**LRRC4B (Leucine rich repeat containing 4B), Macaca mulatta**

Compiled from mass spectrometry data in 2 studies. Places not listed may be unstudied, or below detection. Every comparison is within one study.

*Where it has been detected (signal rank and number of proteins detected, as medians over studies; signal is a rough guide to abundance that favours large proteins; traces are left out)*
cerebrospinal fluid	no. 290 of 750 (1 study)
hippocampus	no. 1600 of 5800 (1 study)
frontal pole	no. 2500 of 6000 (1 study)
supramarginal gyrus	no. 3000 of 6200 (1 study)
superior temporal gyrus	no. 3300 of 6000 (1 study)
hypothalamus	no. 3800 of 6100 (1 study)
pituitary gland	no. 4700 of 7200 (1 study)